# Drosophila melanogaster Rrp4 (Ribosomal RNA-processing protein 4)

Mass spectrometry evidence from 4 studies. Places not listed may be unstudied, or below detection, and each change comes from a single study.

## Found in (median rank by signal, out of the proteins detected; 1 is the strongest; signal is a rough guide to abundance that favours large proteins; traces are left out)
- prepupa; no. 1200 of 6900 (1 study)
- larva; no. 1400 of 5000 (1 study)
- S2R+ cells; no. 2300 of 4200 (1 study)

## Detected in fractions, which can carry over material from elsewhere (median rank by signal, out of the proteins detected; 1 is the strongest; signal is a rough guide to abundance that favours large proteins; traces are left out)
- L2-4 cells, chromatin; no. 1000 of 3400 (1 study)

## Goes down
- salm knockdown vs wild type, in indirect flight muscles of adult Drosophila melanogaster: 1.9x (n=2)